## 3-Methylthiopropionic acid

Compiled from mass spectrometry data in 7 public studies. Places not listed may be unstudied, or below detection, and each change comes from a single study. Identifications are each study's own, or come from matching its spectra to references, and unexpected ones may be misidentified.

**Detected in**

* blood plasma (Homo sapiens) [1 study]
* blood serum (Homo sapiens) [1 study]
* feces (Homo sapiens) [1 study]
* MIA PaCa-2 cells (Homo sapiens) [1 study]
* cecal contents (Mus musculus) [1 study]
* hematopoietic stem and progenitor cells (Mus musculus) [1 study]

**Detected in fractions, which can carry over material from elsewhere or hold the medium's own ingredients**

* culture medium (Mus musculus) [1 study]

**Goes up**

* blood plasma of Malian individuals infected with Plasmodium falciparum | febrile malaria in transmission season vs asymptomatic infection at end of dry season | 1.6× (n=12)
* culture medium conditioned by activated mouse OT-I CD8+ T cells vs cell culture medium without cells, incubated for 30 h | medium after 30 h of activated T cell culture vs blank medium at 30 h | 1.5× (n=3)